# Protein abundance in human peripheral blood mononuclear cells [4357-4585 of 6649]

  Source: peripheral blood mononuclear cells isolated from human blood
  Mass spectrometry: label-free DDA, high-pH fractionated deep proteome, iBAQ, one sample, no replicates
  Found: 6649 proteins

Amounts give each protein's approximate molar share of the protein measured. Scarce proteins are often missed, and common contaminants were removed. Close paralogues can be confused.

  Ribosomal RNA processing protein 1 homolog B (RRP1B) [5.2 ppm]
  Ashwin (C2orf49) [5.2 ppm]
  WD repeat domain phosphoinositide-interacting protein 2 (WIPI2) [5.2 ppm]
  Transducin beta-like protein 3 (TBL3) [5.1 ppm]
  Structural maintenance of chromosomes protein 2 (SMC2) [5.1 ppm]
  Keratin, type I cytoskeletal 18 (KRT18) [5.1 ppm]
  mRNA decay activator protein ZFP36L2 (ZFP36L2) [5.1 ppm]
  Ribosomal protein S6 kinase beta-2 (RPS6KB2) [5.1 ppm]
  ADP-ribose pyrophosphatase, mitochondrial (NUDT9) [5.1 ppm]
  Regulatory-associated protein of mTOR (RPTOR) [5.1 ppm]
  PHD finger protein 3 (PHF3) [5.1 ppm]
  RNA-binding protein 12B (RBM12B) [5.1 ppm]
  Interleukin-6 receptor subunit beta (IL6ST) [5.1 ppm]
  DNA polymerase delta subunit 2 (POLD2) [5.1 ppm]
  Negative elongation factor E (NELFE) [5.1 ppm]
  Conserved oligomeric Golgi complex subunit 4 (COG4) [5.1 ppm]
  Mitochondrial potassium channel (CCDC51) [5.1 ppm]
  Plexin-B3 (PLXNB3) [5.1 ppm]
  tRNA (adenine(58)-N(1))-methyltransferase catalytic subunit TRMT61A (TRMT61A) [5.1 ppm]
  Serine/threonine-protein kinase 3 (STK3) [5.1 ppm]
  Mitochondrial outer membrane protein SLC25A46 (SLC25A46) [5 ppm]
  Coiled-coil domain-containing protein 32 (CCDC32) [5 ppm]
  Myomegalin (PDE4DIP) [5 ppm]
  Bifunctional 3'-phosphoadenosine 5'-phosphosulfate synthase 2 (PAPSS2) [5 ppm]
  Protein KRI1 homolog (KRI1) [5 ppm]
  Villin-1 (VIL1) [5 ppm]
  E3 ubiquitin-protein ligase RNF181 (RNF181) [5 ppm]
  Large ribosomal subunit protein mL39 (MRPL39) [5 ppm]
  Protein SDA1 homolog (SDAD1) [5 ppm]
  Protein phosphatase 1 regulatory subunit 3D (PPP1R3D) [5 ppm]
  PHD finger protein 23 (PHF23) [5 ppm]
  Protein CMSS1 (CMSS1) [5 ppm]
  Conserved oligomeric Golgi complex subunit 6 (COG6) [5 ppm]
  G protein-regulated inducer of neurite outgrowth 3 (GPRIN3) [5 ppm]
  Protein BANP (BANP) [5 ppm]
  Bifunctional peptidase and (3S)-lysyl hydroxylase JMJD7 (JMJD7/PLA2G4B) [5 ppm]
  BRCA1-associated protein (BRAP) [5 ppm]
  Kinetochore protein NDC80 homolog (NDC80) [5 ppm]
  Putative E3 ubiquitin-protein ligase UBR7 (UBR7) [5 ppm]
  NADPH-dependent 3-demethoxyubiquinone 3-hydroxylase, mitochondrial (COQ7) [5 ppm]
  PX domain-containing protein kinase-like protein (PXK) [5 ppm]
  Small ribosomal subunit protein mS37 (CHCHD1) [5 ppm]
  Gem-associated protein 5 (GEMIN5) [5 ppm]
  Vam6/Vps39-like protein (VPS39) [5 ppm]
  Serine/threonine-protein phosphatase 6 regulatory ankyrin repeat subunit A (ANKRD28) [5 ppm]
  Zinc finger protein PLAGL2 (PLAGL2/PLAGL1) [5 ppm]
  Ubiquitin-conjugating enzyme E2 R2 (UBE2R2) [5 ppm]
  TSC22 domain family protein 2 (TSC22D2) [5 ppm]
  Ubiquinol-cytochrome c reductase complex assembly factor 4 (UQCC4) [4.9 ppm]
  Thromboxane A2 receptor (TBXA2R) [4.9 ppm]
  Anaphase-promoting complex subunit 7 (ANAPC7) [4.9 ppm]
  Son of sevenless homolog 1 (SOS1) [4.9 ppm]
  Laminin subunit gamma-1 (LAMC1) [4.9 ppm]
  Synaptotagmin-like protein 2 (SYTL2) [4.9 ppm]
  E3 ubiquitin-protein ligase RNF113A (RNF113A) [4.9 ppm]
  PCI domain-containing protein 2 (PCID2) [4.9 ppm]
  45 kDa calcium-binding protein (SDF4) [4.9 ppm]
  Chitinase domain-containing protein 1 (CHID1) [4.9 ppm]
  Receptor expression-enhancing protein 4 (REEP4) [4.9 ppm]
  Conserved oligomeric Golgi complex subunit 1 (COG1) [4.9 ppm]
  Protein MON2 homolog (MON2) [4.9 ppm]
  Protein UXT (UXT) [4.9 ppm]
  Centrin-3 (CETN3) [4.9 ppm]
  UPF0729 protein C18orf32 (C18orf32) [4.9 ppm]
  Zinc finger protein 638 (ZNF638) [4.9 ppm]
  Threonine--tRNA ligase, mitochondrial (TARS2) [4.9 ppm]
  Non-structural maintenance of chromosomes element 4 homolog A (NSMCE4A) [4.9 ppm]
  pre-rRNA 2'-O-ribose RNA methyltransferase FTSJ3 (FTSJ3) [4.9 ppm]
  NEDD4-binding protein 1 (N4BP1) [4.9 ppm]
  RNA-binding protein 28 (RBM28) [4.9 ppm]
  Lymphoid enhancer-binding factor 1 (LEF1) [4.9 ppm]
  CDK-activating kinase assembly factor MAT1 (MNAT1) [4.8 ppm]
  Vacuolar protein sorting-associated protein 37C (VPS37C) [4.8 ppm]
  Neugrin (NGRN) [4.8 ppm]
  IQ motif and SEC7 domain-containing protein 1 (IQSEC1) [4.8 ppm]
  Ceroid-lipofuscinosis neuronal protein 6 (CLN6) [4.8 ppm]
  Leucine-rich alpha-2-glycoprotein (LRG1) [4.8 ppm]
  Dehydrogenase/reductase SDR family member 1 (DHRS1) [4.8 ppm]
  Tyrosyl-DNA phosphodiesterase 2 (TDP2) [4.8 ppm]
  GPN-loop GTPase 1 (GPN1) [4.8 ppm]
  Protein GPR107 (GPR107) [4.8 ppm]
  Caspase recruitment domain-containing protein 9 (CARD9) [4.8 ppm]
  Translation initiation factor eIF2 assembly protein (CDC123) [4.8 ppm]
  Large ribosomal subunit protein bL21m (MRPL21) [4.8 ppm]
  Cytochrome c oxidase assembly factor 4 homolog, mitochondrial (COA4) [4.8 ppm]
  Transcriptional regulator ATRX (ATRX) [4.8 ppm]
  Coenzyme Q-binding protein COQ10 homolog B, mitochondrial (COQ10B) [4.8 ppm]
  Tyrosine-protein kinase JAK2 (JAK2) [4.8 ppm]
  Tyrosyl-DNA phosphodiesterase 1 (TDP1) [4.8 ppm]
  Receptor-type tyrosine-protein phosphatase O (PTPRO) [4.8 ppm]
  Ankyrin repeat domain-containing protein 27 (ANKRD27) [4.8 ppm]
  Rab-like protein 3 (RABL3) [4.8 ppm]
  Misshapen-like kinase 1 (MINK1) [4.8 ppm]
  Uncharacterized protein KIAA2013 (KIAA2013) [4.8 ppm]
  Dedicator of cytokinesis protein 7 (DOCK7) [4.8 ppm]
  Arylsulfatase B (ARSB) [4.8 ppm]
  Bifunctional UDP-N-acetylglucosamine 2-epimerase/N-acetylmannosamine kinase (GNE) [4.8 ppm]
  Protein ITPRID2 (ITPRID2) [4.7 ppm]
  A-kinase anchor protein 17A (AKAP17A) [4.7 ppm]
  von Willebrand factor A domain-containing protein 8 (VWA8) [4.7 ppm]
  Acetyl-coenzyme A transporter 1 (SLC33A1) [4.7 ppm]
  LETM1 domain-containing protein 1 (LETMD1) [4.7 ppm]
  Protein Njmu-R1 (C17orf75) [4.7 ppm]
  Tetratricopeptide repeat protein 5 (TTC5) [4.7 ppm]
  DENN domain-containing protein 4B (DENND4B) [4.7 ppm]
  Xylosyltransferase 2 (XYLT2) [4.7 ppm]
  Zinc phosphodiesterase ELAC protein 2 (ELAC2) [4.7 ppm]
  Protein salvador homolog 1 (SAV1) [4.7 ppm]
  Alpha-N-acetylglucosaminidase (NAGLU) [4.7 ppm]
  Glutaminyl-peptide cyclotransferase-like protein (QPCTL) [4.7 ppm]
  E3 ubiquitin-protein ligase NEDD4 (NEDD4) [4.7 ppm]
  N-acetylgalactosamine-6-sulfatase (GALNS) [4.7 ppm]
  Ras-related protein Rab-34 (RAB34) [4.7 ppm]
  Glucose-6-phosphate exchanger SLC37A1 (SLC37A1) [4.7 ppm]
  Lck-interacting transmembrane adapter 1 (LIME1) [4.7 ppm]
  Hydroxymethylglutaryl-CoA lyase, mitochondrial (HMGCL) [4.7 ppm]
  Tyrosine-protein phosphatase non-receptor type 2 (PTPN2) [4.7 ppm]
  Large ribosomal subunit protein mL48 (MRPL48) [4.7 ppm]
  Lysine-specific demethylase 3B (KDM3B) [4.7 ppm]
  Phosphatidylinositol-3,5-bisphosphate 3-phosphatase MTMR3 (MTMR3) [4.6 ppm]
  SURP and G-patch domain-containing protein 1 (SUGP1) [4.6 ppm]
  TBC1 domain family member 20 (TBC1D20) [4.6 ppm]
  Arf-GAP domain and FG repeat-containing protein 2 (AGFG2) [4.6 ppm]
  KH homology domain-containing protein 4 (KHDC4) [4.6 ppm]
  Conserved oligomeric Golgi complex subunit 3 (COG3) [4.6 ppm]
  Golgin subfamily A member 4 (GOLGA4) [4.6 ppm]
  Pannexin-1 (PANX1) [4.6 ppm]
  Complex I assembly factor TIMMDC1, mitochondrial (TIMMDC1) [4.6 ppm]
  HEAT repeat-containing protein 1 (HEATR1) [4.6 ppm]
  Coiled-coil domain-containing protein 127 (CCDC127) [4.6 ppm]
  Caspase-2 (CASP2) [4.6 ppm]
  Nucleolar complex protein 4 homolog (NOC4L) [4.6 ppm]
  Phosphatidylserine synthase 1 (PTDSS1) [4.6 ppm]
  Major centromere autoantigen B (CENPB) [4.6 ppm]
  Polycomb protein EED (EED) [4.6 ppm]
  Pre-mRNA-splicing factor CWC25 homolog (CWC25) [4.6 ppm]
  Protein KTI12 homolog (KTI12) [4.6 ppm]
  Uncharacterized protein CXorf38 (CXorf38) [4.6 ppm]
  CCAAT/enhancer-binding protein zeta (CEBPZ) [4.6 ppm]
  GDP-D-glucose phosphorylase 1 (GDPGP1) [4.6 ppm]
  BLOC-1-related complex subunit 5 (BORCS5) [4.6 ppm]
  RELT-like protein 1 (RELL1) [4.6 ppm]
  Signal peptide peptidase-like 2A (SPPL2A) [4.6 ppm]
  Battenin (CLN3) [4.6 ppm]
  ER lumen protein-retaining receptor 2 (KDELR2/KDELR1) [4.6 ppm]
  Mannosyl-oligosaccharide 1,2-alpha-mannosidase IB (MAN1A2) [4.6 ppm]
  Zinc finger protein-like 1 (ZFPL1) [4.6 ppm]
  G patch domain-containing protein 8 (GPATCH8) [4.6 ppm]
  THO complex subunit 7 (THOC7) [4.5 ppm]
  Microtubule organization protein AKNA (AKNA) [4.5 ppm]
  Putative RNA-binding protein Luc7-like 1 (LUC7L) [4.5 ppm]
  Glycerophosphodiester phosphodiesterase 1 (GDE1) [4.5 ppm]
  Polynucleotide 5'-hydroxyl-kinase NOL9 (NOL9) [4.5 ppm]
  Creatine kinase B-type (CKB) [4.5 ppm]
  Signal transducer and activator of transcription 4 (STAT4) [4.5 ppm]
  Disks large-associated protein 4 (DLGAP4) [4.5 ppm]
  Methylglutaconyl-CoA hydratase, mitochondrial (AUH) [4.5 ppm]
  NAD(P)H oxidoreductase RTN4IP1, mitochondrial (RTN4IP1) [4.5 ppm]
  3-oxoacyl-[acyl-carrier-protein] synthase, mitochondrial (OXSM) [4.5 ppm]
  Leukocyte immunoglobulin-like receptor subfamily A member 5 (LILRA5) [4.5 ppm]
  NLR family CARD domain-containing protein 4 (NLRC4) [4.5 ppm]
  DNA/RNA-binding protein KIN17 (KIN) [4.5 ppm]
  Chloride intracellular channel protein 5 (CLIC5) [4.5 ppm]
  BRCA1-A complex subunit RAP80 (UIMC1) [4.5 ppm]
  Exosome complex component CSL4 (EXOSC1) [4.5 ppm]
  Galectin-12 (LGALS12) [4.5 ppm]
  Transcription regulator protein BACH1 (BACH1) [4.5 ppm]
  IgG receptor FcRn large subunit p51 (FCGRT) [4.5 ppm]
  Prolyl 4-hydroxylase subunit alpha-1 (P4HA1) [4.5 ppm]
  Coagulation factor XIII B chain (F13B) [4.5 ppm]
  Cotranscriptional regulator ARB2A (ARB2A) [4.5 ppm]
  Alpha-mannosidase 2C1 (MAN2C1) [4.5 ppm]
  Phospholipid-transporting ATPase IF (ATP11B) [4.5 ppm]
  Actin-binding protein WASF3 (WASF3) [4.5 ppm]
  Heat shock factor protein 1 (HSF1) [4.5 ppm]
  Cell death regulator Aven (AVEN) [4.5 ppm]
  Golgi membrane protein 1 (GOLM1) [4.5 ppm]
  Regulator of microtubule dynamics protein 2 (RMDN2) [4.5 ppm]
  Keratin, type II cytoskeletal 7 (KRT7) [4.5 ppm]
  Putative hydroxypyruvate isomerase (HYI) [4.5 ppm]
  Ubiquitin conjugation factor E4 B (UBE4B) [4.5 ppm]
  Ubiquitin-associated protein 1 (UBAP1) [4.5 ppm]
  General transcription factor 3C polypeptide 2 (GTF3C2) [4.4 ppm]
  Transcription initiation factor TFIID subunit 10 (TAF10) [4.4 ppm]
  Trafficking protein particle complex subunit 11 (TRAPPC11) [4.4 ppm]
  T-cell-specific surface glycoprotein CD28 (CD28) [4.4 ppm]
  Nucleolar complex protein 2 homolog (NOC2L) [4.4 ppm]
  Tight junction-associated protein 1 (TJAP1) [4.4 ppm]
  Regulation of nuclear pre-mRNA domain-containing protein 1A (RPRD1A) [4.4 ppm]
  3-hydroxyanthranilate 3,4-dioxygenase (HAAO) [4.4 ppm]
  Ragulator complex protein LAMTOR4 (LAMTOR4) [4.4 ppm]
  Band 4.1-like protein 2 (EPB41L2) [4.4 ppm]
  Capping protein, Arp2/3 and myosin-I linker protein 2 (CARMIL2) [4.4 ppm]
  Four and a half LIM domains protein 2 (FHL2) [4.4 ppm]
  NADH dehydrogenase [ubiquinone] 1 alpha subcomplex assembly factor 4 (NDUFAF4) [4.4 ppm]
  Zinc transporter 6 (SLC30A6) [4.4 ppm]
  Calcium-binding and coiled-coil domain-containing protein 2 (CALCOCO2) [4.4 ppm]
  Tetratricopeptide repeat protein 39C (TTC39C) [4.4 ppm]
  Osteoclast-associated immunoglobulin-like receptor (OSCAR) [4.4 ppm]
  Serine/Arginine-related protein 53 (RSRC1) [4.4 ppm]
  Collagen alpha-2(I) chain (COL1A2) [4.4 ppm]
  Ubiquitin carboxyl-terminal hydrolase 25 (USP25) [4.4 ppm]
  Cilia- and flagella-associated protein 298 (CFAP298) [4.4 ppm]
  Acyloxyacyl hydrolase (AOAH) [4.4 ppm]
  Mediator of RNA polymerase II transcription subunit 21 (MED21) [4.4 ppm]
  Nuclear receptor corepressor 1 (NCOR1) [4.4 ppm]
  Apolipoprotein L1 (APOL1) [4.3 ppm]
  Lysine-specific demethylase 9 (RSBN1) [4.3 ppm]
  Tubulin-specific chaperone C (TBCC) [4.3 ppm]
  Origin recognition complex subunit 3 (ORC3) [4.3 ppm]
  Autophagy-related protein 16-1 (ATG16L1) [4.3 ppm]
  A-kinase anchor protein 10, mitochondrial (AKAP10) [4.3 ppm]
  RNA-binding protein 33 (RBM33) [4.3 ppm]
  Activating signal cointegrator 1 complex subunit 3 (ASCC3) [4.3 ppm]
  Bromodomain-containing protein 8 (BRD8) [4.3 ppm]
  Ubiquitin-ribosomal protein eL40 fusion protein (UBA52) [4.3 ppm]
  Tryptophan--tRNA ligase, mitochondrial (WARS2) [4.3 ppm]
  Protein arginine N-methyltransferase 3 (PRMT3) [4.3 ppm]
  Coiled-coil domain-containing protein 50 (CCDC50) [4.3 ppm]
  Protein kinase C and casein kinase substrate in neurons protein 1 (PACSIN1) [4.3 ppm]
  SWI/SNF-related matrix-associated actin-dependent regulator of chromatin subfamily A member 4 (SMARCA4) [4.3 ppm]
  MHC class II regulatory factor RFX1 (RFX1) [4.3 ppm]
  Arfaptin-2 (ARFIP2) [4.3 ppm]
  WW domain-containing adapter protein with coiled-coil (WAC) [4.3 ppm]
  Zinc finger CCCH-type with G patch domain-containing protein (ZGPAT) [4.3 ppm]
  H(+)/Cl(-) exchange transporter 7 (CLCN7) [4.3 ppm]
  Cyclin-dependent kinase 2 (CDK2) [4.3 ppm]
  Proton-coupled zinc antiporter SLC30A9, mitochondrial (SLC30A9) [4.3 ppm]
  Phosphoinositide 3-kinase regulatory subunit 6 (PIK3R6) [4.3 ppm]